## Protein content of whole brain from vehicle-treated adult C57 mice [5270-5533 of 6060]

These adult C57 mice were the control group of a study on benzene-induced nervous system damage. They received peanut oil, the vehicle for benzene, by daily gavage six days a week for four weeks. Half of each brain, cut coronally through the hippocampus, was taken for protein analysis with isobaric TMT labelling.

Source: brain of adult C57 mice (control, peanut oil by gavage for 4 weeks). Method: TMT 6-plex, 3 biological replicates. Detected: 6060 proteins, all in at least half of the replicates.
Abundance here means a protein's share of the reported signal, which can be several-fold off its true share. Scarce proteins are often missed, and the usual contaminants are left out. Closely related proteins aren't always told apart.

| rank | gene name | protein | abundance (ppm) |
| --- | --- | --- | --- |
| 5270 | Trhde | Thyrotropin-releasing hormone-degrading ectoenzyme | 19 |
| 5271 | Mvd | Diphosphomevalonate decarboxylase | 19 |
| 5272 | Fmod | Fibromodulin | 19 |
| 5273 | D8Ertd738e | Leydig cell tumor 10 kDa protein homolog | 19 |
| 5274 | Aven | Cell death regulator Aven | 19 |
| 5275 | Tmbim1 | Protein lifeguard 3 | 19 |
| 5276 | Coq8b | Atypical kinase COQ8B, mitochondrial | 19 |
| 5277 | Tle5 | TLE family member 5 | 19 |
| 5278 | Irf2bp2 | Interferon regulatory factor 2-binding protein 2 | 18 |
| 5279 | Slc24a3 | Sodium/potassium/calcium exchanger 3 | 18 |
| 5280 | Lingo3 | Leucine-rich repeat and immunoglobulin-like domain-containing nogo receptor-interacting protein 3 | 18 |
| 5281 | Arap2 | Arf-GAP with Rho-GAP domain, ANK repeat and PH domain-containing protein 2 | 18 |
| 5282 | Ctnnbip1 | Beta-catenin-interacting protein 1 | 18 |
| 5283 | Xkr6 | XK-related protein 6 | 18 |
| 5284 | Ptpn12 | Tyrosine-protein phosphatase non-receptor type 12 | 18 |
| 5285 | Megf10 | Multiple epidermal growth factor-like domains protein 10 | 18 |
| 5286 | Cog1 | Conserved oligomeric Golgi complex subunit 1 | 18 |
| 5287 | Sema6d | Semaphorin-6D | 18 |
| 5288 | Nek4 | Serine/threonine-protein kinase Nek4 | 18 |
| 5289 | Fam76a | Protein FAM76A | 18 |
| 5290 | Q8K207 | Uncharacterized protein C1orf21 homolog | 18 |
| 5291 | Ssbp3 | Single-stranded DNA-binding protein 3 | 18 |
| 5292 | Abcb6 | ATP-binding cassette sub-family B member 6 | 18 |
| 5293 | Eeig1 | Early estrogen-induced gene 1 protein | 18 |
| 5294 | Gas2 | Growth arrest-specific protein 2 | 18 |
| 5295 | Slc25a15 | Mitochondrial ornithine transporter 1 | 18 |
| 5296 | Ap4e1 | AP-4 complex subunit epsilon-1 | 18 |
| 5297 | Ireb2 | Iron-responsive element-binding protein 2 | 18 |
| 5298 | Pphln1 | Periphilin-1 | 18 |
| 5299 | Cstf3 | Cleavage stimulation factor subunit 3 | 18 |
| 5300 | Cog2 | Conserved oligomeric Golgi complex subunit 2 | 18 |
| 5301 | Fbxo42 | F-box only protein 42 | 18 |
| 5302 | Syf2 | Pre-mRNA-splicing factor SYF2 | 18 |
| 5303 | Ift172 | Intraflagellar transport protein 172 homolog | 18 |
| 5304 | Ahsa2 | Activator of 90 kDa heat shock protein ATPase homolog 2 | 18 |
| 5305 | Dnajc9 | DnaJ homolog subfamily C member 9 | 18 |
| 5306 | Arhgap27 | Rho GTPase-activating protein 27 | 18 |
| 5307 | Radil | Ras-associating and dilute domain-containing protein | 18 |
| 5308 | Ppp1r10 | Serine/threonine-protein phosphatase 1 regulatory subunit 10 | 18 |
| 5309 | Ncstn | Nicastrin | 18 |
| 5310 | Lsp1 | Lymphocyte-specific protein 1 | 18 |
| 5311 | Capn7 | Calpain-7 | 18 |
| 5312 | Gbp3/Gbp7 | Guanylate-binding protein 3 | 18 |
| 5313 | Dcaf8 | DDB1- and CUL4-associated factor 8 | 18 |
| 5314 | Ssh2 | Protein phosphatase Slingshot homolog 2 | 18 |
| 5315 | Slc29a1 | Equilibrative nucleoside transporter 1 | 18 |
| 5316 | Ebp | 3-beta-hydroxysteroid-Delta(8),Delta(7)-isomerase | 18 |
| 5317 | Panx2 | Pannexin-2 | 18 |
| 5318 | Cox6a1 | Cytochrome c oxidase subunit 6A1, mitochondrial | 18 |
| 5319 | Thoc5 | THO complex subunit 5 homolog | 18 |
| 5320 | Deptor | DEP domain-containing mTOR-interacting protein | 18 |
| 5321 | Klhl9/Klhl13 | Kelch-like protein 9 | 18 |
| 5322 | Pcbp4 | Poly(rC)-binding protein 4 | 18 |
| 5323 | Igdcc4 | Immunoglobulin superfamily DCC subclass member 4 | 18 |
| 5324 | Aif1 | Allograft inflammatory factor 1 | 18 |
| 5325 | Vwa5b2 | von Willebrand factor A domain-containing protein 5B2 | 18 |
| 5326 | Rtn4rl1 | Reticulon-4 receptor-like 1 | 18 |
| 5327 | Bloc1s1 | Biogenesis of lysosome-related organelles complex 1 subunit 1 | 18 |
| 5328 | Med17 | Mediator of RNA polymerase II transcription subunit 17 | 18 |
| 5329 | Uqcr10 | Cytochrome b-c1 complex subunit 9 | 18 |
| 5330 | Sec11c | Signal peptidase complex catalytic subunit SEC11C | 18 |
| 5331 | Sh3rf1/Sh3rf3 | E3 ubiquitin-protein ligase SH3RF1 | 18 |
| 5332 | Sanbr | SANT and BTB domain regulator of class switch recombination | 18 |
| 5333 | Tmem209 | Transmembrane protein 209 | 18 |
| 5334 | Npc1 | NPC intracellular cholesterol transporter 1 | 18 |
| 5335 | Fam120b | Constitutive coactivator of peroxisome proliferator-activated receptor gamma | 18 |
| 5336 | Snx13 | Sorting nexin-13 | 18 |
| 5337 | Mvk | Mevalonate kinase | 18 |
| 5338 | Nprl3 | GATOR1 complex protein NPRL3 | 18 |
| 5339 | Nras | GTPase NRas | 18 |
| 5340 | Zdhhc14 | Palmitoyltransferase ZDHHC14 | 17 |
| 5341 | Rrm1 | Ribonucleoside-diphosphate reductase large subunit | 17 |
| 5342 | Ptbp3 | Polypyrimidine tract-binding protein 3 | 17 |
| 5343 | Slc4a2 | Anion exchange protein 2 | 17 |
| 5344 | Fdft1 | Squalene synthase | 17 |
| 5345 | Slco3a1 | Solute carrier organic anion transporter family member 3A1 | 17 |
| 5346 | Fam107a | Actin-associated protein FAM107A | 17 |
| 5347 | Lpar1 | Lysophosphatidic acid receptor 1 | 17 |
| 5348 | Ocln | Occludin | 17 |
| 5349 | Cda | Cytidine deaminase | 17 |
| 5350 | Sec11a | Signal peptidase complex catalytic subunit SEC11A | 17 |
| 5351 | Bdnf | Neurotrophic factor BDNF precursor form | 17 |
| 5352 | Ddx20 | Probable ATP-dependent RNA helicase DDX20 | 17 |
| 5353 | Trim36 | E3 ubiquitin-protein ligase Trim36 | 17 |
| 5354 | Rchy1 | RING finger and CHY zinc finger domain-containing protein 1 | 17 |
| 5355 | Bbln | Bublin coiled-coil protein | 17 |
| 5356 | Lman2l | VIP36-like protein | 17 |
| 5357 | Hycc1 | Hyccin | 17 |
| 5358 | Atxn1 | Ataxin-1 | 17 |
| 5359 | Acp2 | Lysosomal acid phosphatase | 17 |
| 5360 | Prkaa2 | 5'-AMP-activated protein kinase catalytic subunit alpha-2 | 17 |
| 5361 | Tubg1 | Tubulin gamma-1 chain | 17 |
| 5362 | Tesk1 | Dual specificity testis-specific protein kinase 1 | 17 |
| 5363 | Mrps11 | Small ribosomal subunit protein uS11m | 17 |
| 5364 | Eif2ak4 | eIF-2-alpha kinase GCN2 | 17 |
| 5365 | P01804 | Ig heavy chain V-III region HPC76 | 17 |
| 5366 | Cntn5 | Contactin-5 | 17 |
| 5367 | Adora1 | Adenosine receptor A1 | 17 |
| 5368 | Sgsm2 | Small G protein signaling modulator 2 | 17 |
| 5369 | Gab2 | GRB2-associated-binding protein 2 | 17 |
| 5370 | R3hcc1 | R3H and coiled-coil domain-containing protein 1 | 17 |
| 5371 | Znf365 | Protein ZNF365 | 17 |
| 5372 | Gramd4 | GRAM domain-containing protein 4 | 17 |
| 5373 | Rsrc2 | Arginine/serine-rich coiled-coil protein 2 | 17 |
| 5374 | Mrfap1 | MORF4 family-associated protein 1 | 17 |
| 5375 | Ptdss1 | Phosphatidylserine synthase 1 | 17 |
| 5376 | Grm4 | Metabotropic glutamate receptor 4 | 17 |
| 5377 | Cpne8 | Copine-8 | 17 |
| 5378 | Cdk16 | Cyclin-dependent kinase 16 | 17 |
| 5379 | Col6a2 | Collagen alpha-2(VI) chain | 17 |
| 5380 | Zmym2 | Zinc finger MYM-type protein 2 | 17 |
| 5381 | Ptpmt1 | Phosphatidylglycerophosphatase and protein-tyrosine phosphatase 1 | 17 |
| 5382 | Doc2a | Double C2-like domain-containing protein alpha | 17 |
| 5383 | Txndc12 | Thioredoxin domain-containing protein 12 | 17 |
| 5384 | Rab13 | Ras-related protein Rab-13 | 17 |
| 5385 | Etnk1 | Ethanolamine kinase 1 | 17 |
| 5386 | Tpp1 | Tripeptidyl-peptidase 1 | 17 |
| 5387 | Map3k7 | Mitogen-activated protein kinase kinase kinase 7 | 17 |
| 5388 | Thoc6 | THO complex subunit 6 homolog | 17 |
| 5389 | Rhot2 | Mitochondrial Rho GTPase 2 | 17 |
| 5390 | Eno3 | Beta-enolase | 17 |
| 5391 | C2cd2 | C2 domain-containing protein 2 | 17 |
| 5392 | Ap4s1 | AP-4 complex subunit sigma-1 | 17 |
| 5393 | Tmem126a | Transmembrane protein 126A | 17 |
| 5394 | Hcn3 | Potassium/sodium hyperpolarization-activated cyclic nucleotide-gated channel 3 | 17 |
| 5395 | Erap1 | Endoplasmic reticulum aminopeptidase 1 | 17 |
| 5396 | Secisbp2l | Selenocysteine insertion sequence-binding protein 2-like | 17 |
| 5397 | Hopx | Homeodomain-only protein | 17 |
| 5398 | Lamtor1 | Ragulator complex protein LAMTOR1 | 17 |
| 5399 | B2m | Beta-2-microglobulin | 17 |
| 5400 | Sos2 | Son of sevenless homolog 2 | 17 |
| 5401 | Hsd17b7 | 3-keto-steroid reductase/17-beta-hydroxysteroid dehydrogenase 7 | 17 |
| 5402 | Tmem19 | Transmembrane protein 19 | 17 |
| 5403 | Steap3 | Metalloreductase STEAP3 | 17 |
| 5404 | Zbtb18 | Zinc finger and BTB domain-containing protein 18 | 17 |
| 5405 | Igsf3 | Immunoglobulin superfamily member 3 | 17 |
| 5406 | Zmat2 | Zinc finger matrin-type protein 2 | 17 |
| 5407 | Mbd2 | Methyl-CpG-binding domain protein 2 | 17 |
| 5408 | Shb | SH2 domain-containing adapter protein B | 17 |
| 5409 | Mrpl20 | Large ribosomal subunit protein bL20m | 17 |
| 5410 | Trmt1l | tRNA (guanine(27)-N(2))-dimethyltransferase | 17 |
| 5411 | Fam168a | Protein FAM168A | 17 |
| 5412 | Cemip2 | Cell surface hyaluronidase | 17 |
| 5413 | Slc15a2 | Solute carrier family 15 member 2 | 17 |
| 5414 | Rgs10 | Regulator of G-protein signaling 10 | 16 |
| 5415 | Coch | Cochlin | 16 |
| 5416 | Mmaa | Methylmalonic aciduria type A homolog, mitochondrial | 16 |
| 5417 | Mblac1 | Metallo-beta-lactamase domain-containing protein 1 | 16 |
| 5418 | Prkab1 | 5'-AMP-activated protein kinase subunit beta-1 | 16 |
| 5419 | Btf3 | Transcription factor BTF3 | 16 |
| 5420 | Lurap1 | Leucine rich adaptor protein 1 | 16 |
| 5421 | Tubgcp5 | Gamma-tubulin complex component 5 | 16 |
| 5422 | Rspry1 | RING finger and SPRY domain-containing protein 1 | 16 |
| 5423 | Ppil3 | Peptidyl-prolyl cis-trans isomerase-like 3 | 16 |
| 5424 | Adcy8 | Adenylate cyclase type 8 | 16 |
| 5425 | Samd12 | Sterile alpha motif domain-containing protein 12 | 16 |
| 5426 | Tmem41b | Transmembrane protein 41B | 16 |
| 5427 | Rcbtb2 | RCC1 and BTB domain-containing protein 2 | 16 |
| 5428 | Nyap2 | Neuronal tyrosine-phosphorylated phosphoinositide-3-kinase adapter 2 | 16 |
| 5429 | Tmem260 | Protein O-mannosyl-transferase TMEM260 | 16 |
| 5430 | Necab3 | N-terminal EF-hand calcium-binding protein 3 | 16 |
| 5431 | Sema6b | Semaphorin-6B | 16 |
| 5432 | Siae | Sialate O-acetylesterase | 16 |
| 5433 | Mtss1 | Protein MTSS 1 | 16 |
| 5434 | Adcy6 | Adenylate cyclase type 6 | 16 |
| 5435 | Slc25a29 | Mitochondrial basic amino acids transporter | 16 |
| 5436 | Mrpl23 | Large ribosomal subunit protein uL23m | 16 |
| 5437 | Kcnj13 | Inward rectifier potassium channel 13 | 16 |
| 5438 | Vwc2 | Brorin | 16 |
| 5439 | Gpatch8 | G patch domain-containing protein 8 | 16 |
| 5440 | Rpa2 | Replication protein A 32 kDa subunit | 16 |
| 5441 | Nudt8 | Mitochondrial coenzyme A diphosphatase NUDT8 | 16 |
| 5442 | Prkg1 | cGMP-dependent protein kinase 1 | 16 |
| 5443 | Lpcat1 | Lysophosphatidylcholine acyltransferase 1 | 16 |
| 5444 | Pawr | PRKC apoptosis WT1 regulator protein | 16 |
| 5445 | Ing4 | Inhibitor of growth protein 4 | 16 |
| 5446 | Znrf2 | E3 ubiquitin-protein ligase ZNRF2 | 16 |
| 5447 | Arhgap12 | Rho GTPase-activating protein 12 | 16 |
| 5448 | Slc20a1 | Sodium-dependent phosphate transporter 1 | 16 |
| 5449 | Ncoa2 | Nuclear receptor coactivator 2 | 16 |
| 5450 | Ei24 | Etoposide-induced protein 2.4 | 16 |
| 5451 | Csad | Cysteine sulfinic acid decarboxylase | 16 |
| 5452 | Q8R092 | Protein C1orf43 homolog | 16 |
| 5453 | Ddx27 | Probable ATP-dependent RNA helicase DDX27 | 16 |
| 5454 | Tubgcp6 | Gamma-tubulin complex component 6 | 16 |
| 5455 | Pecr | Peroxisomal trans-2-enoyl-CoA reductase | 16 |
| 5456 | Fcer1g | High affinity immunoglobulin epsilon receptor subunit gamma | 16 |
| 5457 | Tgs1 | Trimethylguanosine synthase | 16 |
| 5458 | Decr2 | Peroxisomal 2,4-dienoyl-CoA reductase [(3E)-enoyl-CoA-producing] | 16 |
| 5459 | Eif4enif1 | Eukaryotic translation initiation factor 4E transporter | 16 |
| 5460 | Jam2 | Junctional adhesion molecule B | 16 |
| 5461 | Fndc3a | Fibronectin type-III domain-containing protein 3A | 16 |
| 5462 | Bcl11a | BCL11 transcription factor A | 16 |
| 5463 | Pdcd2 | Programmed cell death protein 2 | 16 |
| 5464 | Wdr5 | WD repeat-containing protein 5 | 16 |
| 5465 | Grk5 | G protein-coupled receptor kinase 5 | 16 |
| 5466 | Slc30a10 | Calcium/manganese antiporter SLC30A10 | 16 |
| 5467 | Rab28 | Ras-related protein Rab-28 | 16 |
| 5468 | Rab9b | Ras-related protein Rab-9B | 16 |
| 5469 | Lpcat2 | Lysophosphatidylcholine acyltransferase 2 | 16 |
| 5470 | Pex11b | Peroxisomal membrane protein 11B | 16 |
| 5471 | Rpgr | X-linked retinitis pigmentosa GTPase regulator | 16 |
| 5472 | Gnl3l | Guanine nucleotide-binding protein-like 3-like protein | 16 |
| 5473 | Heatr3 | HEAT repeat-containing protein 3 | 16 |
| 5474 | Men1 | Menin | 16 |
| 5475 | Rpusd1 | RNA pseudouridylate synthase domain-containing protein 1 | 15 |
| 5476 | Polr2i | DNA-directed RNA polymerase II subunit RPB9 | 15 |
| 5477 | Phc2 | Polyhomeotic-like protein 2 | 15 |
| 5478 | Sat2 | Thialysine N-epsilon-acetyltransferase | 15 |
| 5479 | Itgam | Integrin alpha-M | 15 |
| 5480 | Foxred1 | FAD-dependent oxidoreductase domain-containing protein 1 | 15 |
| 5481 | Thbs1 | Thrombospondin-1 | 15 |
| 5482 | Rnf11 | RING finger protein 11 | 15 |
| 5483 | Ergic2 | Endoplasmic reticulum-Golgi intermediate compartment protein 2 | 15 |
| 5484 | Grb14 | Growth factor receptor-bound protein 14 | 15 |
| 5485 | Cck | Cholecystokinin | 15 |
| 5486 | Dmac2 | Distal membrane-arm assembly complex protein 2 | 15 |
| 5487 | Ctc1 | CST complex subunit CTC1 | 15 |
| 5488 | Tmem63a | Mechanosensitive cation channel TMEM63A | 15 |
| 5489 | Lypd6 | Ly6/PLAUR domain-containing protein 6 | 15 |
| 5490 | Tbc1d20 | TBC1 domain family member 20 | 15 |
| 5491 | Pik3ip1 | Phosphoinositide-3-kinase-interacting protein 1 | 15 |
| 5492 | Myh8/Myh4/Myh1/… | Myosin-8 | 15 |
| 5493 | Polr2m | DNA-directed RNA polymerase II subunit GRINL1A | 15 |
| 5494 | Wbp4 | WW domain-binding protein 4 | 15 |
| 5495 | Srebf2 | Sterol regulatory element-binding protein 2 | 15 |
| 5496 | Lage3 | EKC/KEOPS complex subunit Lage3 | 15 |
| 5497 | Dnajc12 | DnaJ homolog subfamily C member 12 | 15 |
| 5498 | Pdzrn3 | E3 ubiquitin-protein ligase PDZRN3 | 15 |
| 5499 | Tnk2 | Activated CDC42 kinase 1 | 15 |
| 5500 | Sh3pxd2b | SH3 and PX domain-containing protein 2B | 15 |
| 5501 | Apoa2 | Apolipoprotein A-II | 15 |
| 5502 | Stard7 | StAR-related lipid transfer protein 7, mitochondrial | 15 |
| 5503 | Npr2 | Atrial natriuretic peptide receptor 2 | 15 |
| 5504 | Ankrd27 | Ankyrin repeat domain-containing protein 27 | 15 |
| 5505 | Kank2 | KN motif and ankyrin repeat domain-containing protein 2 | 15 |
| 5506 | Ptcd1 | Pentatricopeptide repeat-containing protein 1, mitochondrial | 15 |
| 5507 | Ap4m1 | AP-4 complex subunit mu-1 | 15 |
| 5508 | Phykpl | 5-phosphohydroxy-L-lysine phospho-lyase | 15 |
| 5509 | Csrp2 | Cysteine and glycine-rich protein 2 | 15 |
| 5510 | Exosc6 | Exosome complex component MTR3 | 15 |
| 5511 | Nudt19 | Acyl-coenzyme A diphosphatase NUDT19 | 15 |
| 5512 | Ntpcr | Cancer-related nucleoside-triphosphatase homolog | 15 |
| 5513 | Ube2g2 | Ubiquitin-conjugating enzyme E2 G2 | 15 |
| 5514 | Ncor1 | Nuclear receptor corepressor 1 | 15 |
| 5515 | D3Ertd751e | UPF0462 protein C4orf33 homolog | 15 |
| 5516 | Guf1 | Translation factor Guf1, mitochondrial | 15 |
| 5517 | Drp2 | Dystrophin-related protein 2 | 15 |
| 5518 | Ngb | Neuroglobin | 15 |
| 5519 | Nfx1 | Transcriptional repressor NF-X1 | 15 |
| 5520 | Tm9sf1 | Transmembrane 9 superfamily member 1 | 15 |
| 5521 | Fra10ac1 | Protein FRA10AC1 homolog | 15 |
| 5522 | Yy1/Yy2 | Transcriptional repressor protein YY1 | 15 |
| 5523 | Tm2d2 | TM2 domain-containing protein 2 | 15 |
| 5524 | Pnoc | Prepronociceptin | 15 |
| 5525 | Pex1 | Peroxisomal ATPase PEX1 | 15 |
| 5526 | Uprt | Uracil phosphoribosyltransferase homolog | 15 |
| 5527 | Hspa13 | Heat shock 70 kDa protein 13 | 15 |
| 5528 | Klhl11 | Kelch-like protein 11 | 15 |
| 5529 | Dtnb | Dystrobrevin beta | 15 |
| 5530 | Rapgefl1 | Rap guanine nucleotide exchange factor-like 1 | 15 |
| 5531 | Agbl4 | Cytosolic carboxypeptidase 6 | 15 |
| 5532 | Mta3 | Metastasis-associated protein MTA3 | 15 |
| 5533 | Dut | Deoxyuridine 5'-triphosphate nucleotidohydrolase | 15 |